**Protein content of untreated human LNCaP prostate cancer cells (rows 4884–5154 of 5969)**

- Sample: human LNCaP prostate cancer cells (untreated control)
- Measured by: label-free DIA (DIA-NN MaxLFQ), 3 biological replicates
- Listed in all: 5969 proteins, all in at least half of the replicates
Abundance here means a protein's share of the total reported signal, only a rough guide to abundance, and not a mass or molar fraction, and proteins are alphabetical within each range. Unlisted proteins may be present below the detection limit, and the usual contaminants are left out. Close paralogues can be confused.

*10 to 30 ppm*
gene_name	protein_id	name
AIF1L	Q9BQI0	Allograft inflammatory factor 1-like
ANKS1B	Q7Z6G8	Ankyrin repeat and sterile alpha motif domain-containing protein 1B
ARB2A	Q8WUF8	Cotranscriptional regulator ARB2A
ATRX	P46100	Transcriptional regulator ATRX
BPGM	P07738	Bisphosphoglycerate mutase
C12orf57	Q99622	Protein C10
C19orf47	Q8N9M1	Uncharacterized protein C19orf47
CACTIN	Q8WUQ7	Splicing factor Cactin
CASTOR1	Q8WTX7	Cytosolic arginine sensor for mTORC1 subunit 1
CBR3	O75828	Carbonyl reductase [NADPH] 3
CDK16	Q00536	Cyclin-dependent kinase 16
CDS2	O95674	Phosphatidate cytidylyltransferase 2
CEP55	Q53EZ4	Centrosomal protein of 55 kDa
COMMD8	Q9NX08	COMM domain-containing protein 8
DCAF1	Q9Y4B6	DDB1- and CUL4-associated factor 1
DCTN5	Q9BTE1	Dynactin subunit 5
DDHD2	O94830	Triacylglycerol hydrolase DDHD2
DDX59	Q5T1V6	Probable ATP-dependent RNA helicase DDX59
DENND1B	Q6P3S1	DENN domain-containing protein 1B
DGUOK	Q16854	Deoxyguanosine kinase, mitochondrial
DIAPH3	Q9NSV4	Protein diaphanous homolog 3
DNAJC5	Q9H3Z4	DnaJ homolog subfamily C member 5
DPYSL4	O14531	Dihydropyrimidinase-related protein 4
DROSHA	Q9NRR4	Ribonuclease 3
DTX3L	Q8TDB6	E3 ubiquitin-protein ligase DTX3L
DYNLL1	P63167	Dynein light chain 1, cytoplasmic
DYNLT1	P63172	Dynein light chain Tctex-type 1
ECT2	Q9H8V3	Protein ECT2
EPN3	Q9H201	Epsin-3
ERBB2	P04626	Receptor tyrosine-protein kinase erbB-2
ERCC4	Q92889	DNA repair endonuclease XPF
EVPL	Q92817	Envoplakin
EXOC6	Q8TAG9	Exocyst complex component 6
EXOC6B	Q9Y2D4	Exocyst complex component 6B
FAM234B	A2RU67	Protein FAM234B
FARP2	O94887	FERM, ARHGEF and pleckstrin domain-containing protein 2
FBXL17	Q9UF56	F-box/LRR-repeat protein 17
FBXO4	Q9UKT5	F-box only protein 4
FBXW11	Q9UKB1	F-box/WD repeat-containing protein 11
FOXK2	Q01167	Forkhead box protein K2
GBA2	Q9HCG7	Non-lysosomal glucosylceramidase
GDPGP1	Q6ZNW5	GDP-D-glucose phosphorylase 1
GEMIN2	O14893	Gem-associated protein 2
GEMIN6	Q8WXD5	Gem-associated protein 6
GGA2	Q9UJY4	ADP-ribosylation factor-binding protein GGA2
GK5	Q6ZS86	Glycerol kinase 5
GNPTAB	Q3T906	N-acetylglucosamine-1-phosphotransferase subunits alpha/beta
GPAT4	Q86UL3	Glycerol-3-phosphate acyltransferase 4
GPRASP2	Q96D09	G-protein coupled receptor-associated sorting protein 2
GSKIP	Q9P0R6	GSK3B-interacting protein
GSTCD	Q8NEC7	Glutathione S-transferase C-terminal domain-containing protein
GSTT2B	P0CG30	Glutathione S-transferase theta-2B
HDAC3	O15379	Histone deacetylase 3
HELZ2	Q9BYK8	3'-5' exoribonuclease HELZ2
HIRA	P54198	Protein HIRA
HSCB	Q8IWL3	Iron-sulfur cluster co-chaperone protein HscB
IGF1R	P08069	Insulin-like growth factor 1 receptor
IKBIP	Q70UQ0	Inhibitor of nuclear factor kappa-B kinase-interacting protein
INTS15	Q96N11	Integrator complex subunit 15
KANK2	Q63ZY3	KN motif and ankyrin repeat domain-containing protein 2
KATNB1	Q9BVA0	Katanin p80 WD40 repeat-containing subunit B1
KBTBD6/KBTBD7	Q86V97	Kelch repeat and BTB domain-containing protein 6
KMT2C	Q8NEZ4	Histone-lysine N-methyltransferase 2C
LGALS8	O00214	Galectin-8
LPCAT4	Q643R3	Lysophospholipid acyltransferase LPCAT4
LRCH1	Q9Y2L9	Leucine-rich repeat and calponin homology domain-containing protein 1
MAN1A2	O60476	Mannosyl-oligosaccharide 1,2-alpha-mannosidase IB
MAP3K20	Q9NYL2	Mitogen-activated protein kinase kinase kinase 20
MAP3K4	Q9Y6R4	Mitogen-activated protein kinase kinase kinase 4
MED4	Q9NPJ6	Mediator of RNA polymerase II transcription subunit 4
MIS18A	Q9NYP9	Protein Mis18-alpha
MKLN1	Q9UL63	Muskelin
MNAT1	P51948	CDK-activating kinase assembly factor MAT1
MRPL30	Q8TCC3	Large ribosomal subunit protein uL30m
MTERF3	Q96E29	Transcription termination factor 3, mitochondrial
MTM1	Q13496	Myotubularin
MTO1	Q9Y2Z2	5-taurinomethyluridine-[tRNA] synthase subunit MTO1, mitochondrial
MYO9B	Q13459	Unconventional myosin-IXb
MZT2B	Q6NZ67	Mitotic-spindle organizing protein 2B
NCOR1	O75376	Nuclear receptor corepressor 1
NEO1	Q92859	Neogenin
NXF2	Q9GZY0	Nuclear RNA export factor 2
OTUD4	Q01804	OTU domain-containing protein 4
PARP4	Q9UKK3	Protein mono-ADP-ribosyltransferase PARP4
PASK	Q96RG2	PAS domain-containing serine/threonine-protein kinase
PIGM	Q9H3S5	GPI alpha-1,4-mannosyltransferase I, catalytic subunit
PIP4K2A	P48426	Phosphatidylinositol 5-phosphate 4-kinase type-2 alpha
PLEKHF2	Q9H8W4	Pleckstrin homology domain-containing family F member 2
PPIP5K1	Q6PFW1	Inositol hexakisphosphate and diphosphoinositol-pentakisphosphate kinase 1
PPP1R21	Q6ZMI0	Protein phosphatase 1 regulatory subunit 21
PPP3R1	P63098	Calcineurin subunit B type 1
PRMT9	Q6P2P2	Protein arginine N-methyltransferase 9
PRSS8	Q16651	Prostasin
PTER	Q96BW5	N-acetyltaurine hydrolase
PTPRG	P23470	Receptor-type tyrosine-protein phosphatase gamma
R3HDM1	Q15032	R3H domain-containing protein 1
R3HDM4	Q96D70	R3H domain-containing protein 4
RAD51C	O43502	DNA repair protein RAD51 homolog 3
RBM26	Q5T8P6	RNA-binding protein 26
RETREG2	Q8NC44	Reticulophagy regulator 2
REXO4	Q9GZR2	RNA exonuclease 4
RPAIN	Q86UA6	RPA-interacting protein
RRAGA	Q7L523	Ras-related GTP-binding protein A
SARAF	Q96BY9	Store-operated calcium entry-associated regulatory factor
SERPINB5	P36952	Serpin B5
SETDB1	Q15047	Histone-lysine N-methyltransferase SETDB1
SFT2D1	Q8WV19	Vesicle transport protein SFT2A
SH3BP4	Q9P0V3	SH3 domain-binding protein 4
SHROOM1	Q2M3G4	Protein Shroom1
SKI	P12755	Ski oncogene
SLC25A35	Q3KQZ1	Solute carrier family 25 member 35
SLC25A52/SLC25A51	Q3SY17	Mitochondrial nicotinamide adenine dinucleotide transporter SLC25A52
SLC27A1	Q6PCB7	Long-chain fatty acid transport protein 1
SLC38A7	Q9NVC3	Sodium-coupled neutral amino acid transporter 7
SLC6A9	P48067	Sodium- and chloride-dependent glycine transporter 1
SLC7A6	Q92536	Y+L amino acid transporter 2
SLC9A1	P19634	Sodium/hydrogen exchanger 1
SMARCAD1	Q9H4L7	SWI/SNF-related matrix-associated actin-dependent regulator of chromatin subfamily A containing DEAD/H box 1
SPATS2	Q86XZ4	Spermatogenesis-associated serine-rich protein 2
SRCAP	Q6ZRS2	Helicase SRCAP
SUMO2	P61956	Small ubiquitin-related modifier 2
TDG	Q13569	G/T mismatch-specific thymine DNA glycosylase
TMEM106B	Q9NUM4	Transmembrane protein 106B
TSEN2	Q8NCE0	tRNA-splicing endonuclease subunit Sen2
TTC7B	Q86TV6	Tetratricopeptide repeat protein 7B
TTI1	O43156	TELO2-interacting protein 1 homolog
TUBGCP5	Q96RT8	Gamma-tubulin complex component 5
TYW3	Q6IPR3	tRNA wybutosine-synthesizing protein 3 homolog
VPS37A	Q8NEZ2	Vacuolar protein sorting-associated protein 37A
WDFY3	Q8IZQ1	WD repeat and FYVE domain-containing protein 3
WDR89	Q96FK6	WD repeat-containing protein 89
WIPF2	Q8TF74	WAS/WASL-interacting protein family member 2
YIPF2	Q9BWQ6	Protein YIPF2
ZC3H7A	Q8IWR0	Zinc finger CCCH domain-containing protein 7A

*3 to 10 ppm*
gene	accession	name
ACTR5	Q9H9F9	Actin-related protein 5
AEBP2	Q6ZN18	Zinc finger protein AEBP2
AFF4	Q9UHB7	AF4/FMR2 family member 4
AKAP11	Q9UKA4	A-kinase anchor protein 11
AMOT	Q4VCS5	Angiomotin
ANKRD52	Q8NB46	Serine/threonine-protein phosphatase 6 regulatory ankyrin repeat subunit C
ARFRP1	Q13795	ADP-ribosylation factor-related protein 1
ARHGEF18	Q6ZSZ5	Rho guanine nucleotide exchange factor 18
ARL6	Q9H0F7	ADP-ribosylation factor-like protein 6
ASRGL1	Q7L266	Isoaspartyl peptidase/L-asparaginase
ATF7IP	Q6VMQ6	Activating transcription factor 7-interacting protein 1
AURKB	Q96GD4	Aurora kinase B
BCAM	P50895	Basal cell adhesion molecule
BLTP3A	Q6BDS2	Bridge-like lipid transfer protein family member 3A
CAMLG	P49069	Guided entry of tail-anchored proteins factor CAMLG
CBX6	O95503	Chromobox protein homolog 6
CDC7	O00311	Cell division cycle 7-related protein kinase
CHCHD5	Q9BSY4	Coiled-coil-helix-coiled-coil-helix domain-containing protein 5
CKS2	P33552	Cyclin-dependent kinases regulatory subunit 2
CMSS1	Q9BQ75	Protein CMSS1
COL6A3	P12111	Collagen alpha-3(VI) chain
COX18	Q8N8Q8	Cytochrome c oxidase assembly protein COX18, mitochondrial
CRIP2	P52943	Cysteine-rich protein 2
CTTNBP2NL	Q9P2B4	CTTNBP2 N-terminal-like protein
CUEDC2	Q9H467	CUE domain-containing protein 2
CWC27	Q6UX04	Spliceosome-associated protein CWC27 homolog
DFFB	O76075	DNA fragmentation factor subunit beta
DICER1	Q9UPY3	Endoribonuclease Dicer
DPAGT1	Q9H3H5	UDP-N-acetylglucosamine--dolichyl-phosphate N-acetylglucosaminephosphotransferase
DTD2	Q96FN9	D-aminoacyl-tRNA deacylase 2
DTWD2	Q8NBA8	tRNA-uridine aminocarboxypropyltransferase 2
DVL2	O14641	Segment polarity protein dishevelled homolog DVL-2
EFNB2	P52799	Ephrin-B2
EGLN1	Q9GZT9	Egl nine homolog 1
EIF4ENIF1	Q9NRA8	Eukaryotic translation initiation factor 4E transporter
ENTPD5	O75356	Nucleoside diphosphate phosphatase ENTPD5
EPG5	Q9HCE0	Ectopic P granules protein 5 homolog
ETNK1	Q9HBU6	Ethanolamine kinase 1
FAM117B	Q6P1L5	Protein FAM117B
FBXO28	Q9NVF7	F-box only protein 28
FNDC3B	Q53EP0	Fibronectin type III domain-containing protein 3B
GGA3	Q9NZ52	ADP-ribosylation factor-binding protein GGA3
GMEB2	Q9UKD1	Glucocorticoid modulatory element-binding protein 2
GPATCH11	Q8N954	G patch domain-containing protein 11
GXYLT1	Q4G148	Glucoside xylosyltransferase 1
HDDC3	Q8N4P3	Guanosine-3',5'-bis(diphosphate) 3'-pyrophosphohydrolase MESH1
HEATR5A	Q86XA9	HEAT repeat-containing protein 5A
HECTD4	Q9Y4D8	Probable E3 ubiquitin-protein ligase HECTD4
HMG20B	Q9P0W2	SWI/SNF-related matrix-associated actin-dependent regulator of chromatin subfamily E member 1-related
HMOX1	P09601	Heme oxygenase 1
HSD17B11	Q8NBQ5	Estradiol 17-beta-dehydrogenase 11
HUS1	O60921	Checkpoint protein HUS1
KAT7	O95251	Histone acetyltransferase KAT7
KCTD9	Q7L273	BTB/POZ domain-containing protein KCTD9
KDM1B	Q8NB78	Lysine-specific histone demethylase 2
KIF15	Q9NS87	Kinesin-like protein KIF15
LIG4	P49917	DNA ligase 4
LMBRD2	Q68DH5	G-protein coupled receptor-associated protein LMBRD2
LRP1	Q07954	Prolow-density lipoprotein receptor-related protein 1
MAP4K2	Q12851	Mitogen-activated protein kinase kinase kinase kinase 2
METTL14	Q9HCE5	N(6)-adenosine-methyltransferase non-catalytic subunit METTL14
MGAT5	Q09328	Alpha-1,6-mannosylglycoprotein 6-beta-N-acetylglucosaminyltransferase A
MGRN1	O60291	E3 ubiquitin-protein ligase MGRN1
MICU1	Q9BPX6	Calcium uptake protein 1, mitochondrial
MICU2	Q8IYU8	Calcium uptake protein 2, mitochondrial
MLPH	Q9BV36	Melanophilin
MYO5C	Q9NQX4	Unconventional myosin-Vc
NAA40	Q86UY6	N-alpha-acetyltransferase 40
NAT14	Q8WUY8	Probable N-acetyltransferase 14
NBEAL2	Q6ZNJ1	Neurobeachin-like protein 2
NCBP2AS2	Q69YL0	Protein NCBP2AS2
NOP10	Q9NPE3	H/ACA ribonucleoprotein complex subunit 3
NSD2	O96028	Histone-lysine N-methyltransferase NSD2
NSD3	Q9BZ95	Histone-lysine N-methyltransferase NSD3
NSMCE3	Q96MG7	Non-structural maintenance of chromosomes element 3 homolog
NUDT11/NUDT4	Q96G61	Diphosphoinositol polyphosphate phosphohydrolase 3-beta
NUDT12	Q9BQG2	NAD-capped RNA hydrolase NUDT12
OSCP1	Q8WVF1	Protein OSCP1
PARP9	Q8IXQ6	Protein mono-ADP-ribosyltransferase PARP9
PDE4DIP	Q5VU43	Myomegalin
PDRG1	Q9NUG6	p53 and DNA damage-regulated protein 1
PEX1	O43933	Peroxisomal ATPase PEX1
PHC3	Q8NDX5	Polyhomeotic-like protein 3
PIP5K1A	Q99755	Phosphatidylinositol 4-phosphate 5-kinase type-1 alpha
PISD	Q9UG56	Phosphatidylserine decarboxylase proenzyme, mitochondrial
PMS1	P54277	PMS1 protein homolog 1
POLR3E	Q9NVU0	DNA-directed RNA polymerase III subunit RPC5
PPP1R13L	Q8WUF5	RelA-associated inhibitor
PPP1R9B	Q96SB3	Neurabin-2
PTPN3	P26045	Tyrosine-protein phosphatase non-receptor type 3
RAB33B	Q9H082	Ras-related protein Rab-33B
RALB	P11234	Ras-related protein Ral-B
RBCK1	Q9BYM8	RanBP-type and C3HC4-type zinc finger-containing protein 1
RDH10	Q8IZV5	Retinol dehydrogenase 10
RFX1	P22670	MHC class II regulatory factor RFX1
RICTOR	Q6R327	Rapamycin-insensitive companion of mTOR
RINT1	Q6NUQ1	RAD50-interacting protein 1
RNF25	Q96BH1	E3 ubiquitin-protein ligase RNF25
RNGTT	O60942	mRNA-capping enzyme
SCYL3	Q8IZE3	Protein-associating with the carboxyl-terminal domain of ezrin
SEMA4B	Q9NPR2	Semaphorin-4B
SFXN5	Q8TD22	Sideroflexin-5
SGSM3	Q96HU1	Small G protein signaling modulator 3
SLC12A6	Q9UHW9	Solute carrier family 12 member 6
SLC26A2	P50443	Sulfate transporter
SLU7	O95391	Pre-mRNA-splicing factor SLU7
SNX15	Q9NRS6	Sorting nexin-15
SNX18	Q96RF0	Sorting nexin-18
SP1	P08047	Transcription factor Sp1
SQLE	Q14534	Squalene monooxygenase
SREBF1	P36956	Sterol regulatory element-binding protein 1
STK38	Q15208	Serine/threonine-protein kinase 38
TAF6	P49848	Transcription initiation factor TFIID subunit 6
TDRP	Q86YL5	Testis development-related protein
TEAD1	P28347	Transcriptional enhancer factor TEF-1
TENT4B	Q8NDF8	Terminal nucleotidyltransferase 4B
TFPI	P10646	Tissue factor pathway inhibitor
TGFBRAP1	Q8WUH2	Transforming growth factor-beta receptor-associated protein 1
TMEM259	Q4ZIN3	Membralin
TNIP1	Q15025	TNFAIP3-interacting protein 1
TNRC6B	Q9UPQ9	Trinucleotide repeat-containing gene 6B protein
TOR1B	O14657	Torsin-1B
TRAPPC9	Q96Q05	Trafficking protein particle complex subunit 9
TSC22D4	Q9Y3Q8	TSC22 domain family protein 4
TVP23C	Q96ET8	Golgi apparatus membrane protein TVP23 homolog C
UGGT2	Q9NYU1	UDP-glucose:glycoprotein glucosyltransferase 2
VPS72	Q15906	Vacuolar protein sorting-associated protein 72 homolog
WDR24	Q96S15	GATOR2 complex protein WDR24
WDR81	Q562E7	WD repeat-containing protein 81
WRN	Q14191	Bifunctional 3'-5' exonuclease/ATP-dependent helicase WRN
XPR1	Q9UBH6	Solute carrier family 53 member 1
XRCC4	Q13426	DNA repair protein XRCC4
YIPF1	Q9Y548	Protein YIPF1
YJU2	Q9BW85	Splicing factor YJU2
ZKSCAN1	P17029	Zinc finger protein with KRAB and SCAN domains 1
ZWINT	O95229	Outer kinetochore KNL1 complex subunit ZWINT
ZYG11B	Q9C0D3	Protein zyg-11 homolog B